# MZT1 – mitotic spindle organizing protein 1 in Sus scrofa

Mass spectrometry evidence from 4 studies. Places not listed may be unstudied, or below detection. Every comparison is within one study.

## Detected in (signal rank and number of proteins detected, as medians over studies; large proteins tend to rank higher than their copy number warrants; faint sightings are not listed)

• pancreatic ductal organoids: #3700 of 8300 (1 study)
• longissimus dorsi muscle: #3200 of 5100 (1 study)
• pancreas: #4000 of 6500 (2 studies, 3400 to 4600)

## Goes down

• 6 months vs 0 months old, large-body Lijiang pigs — longissimus dorsi muscle of large-body Lijiang pigs — 2.1-fold (n=3)
• 6 months vs 0 months old, small-body Lijiang pigs — longissimus dorsi muscle of small-body Lijiang pigs — 1.8-fold (n=3)